## Chlorocebus sabaeus ADGRG1, Adhesion G protein-coupled receptor G1

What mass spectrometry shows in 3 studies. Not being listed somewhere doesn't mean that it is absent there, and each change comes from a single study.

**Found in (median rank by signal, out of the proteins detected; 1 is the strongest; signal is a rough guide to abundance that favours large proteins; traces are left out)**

- Vero E6 cells  rank 2000 of 5100 (2 studies, 1400 to 2600)
- COS-7 cells  rank 3000 of 7900 (1 study)
- Vero E6 cells (Chlorocebus sabaeus with Severe acute respiratory syndrome coronavirus 2)  rank 3000 of 5200 (2 studies, 2300 to 3600)

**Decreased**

- SARS-CoV-2 infection (24 h) vs mock, in Vero E6 African green monkey kidney cells: 1.6-fold (n=3)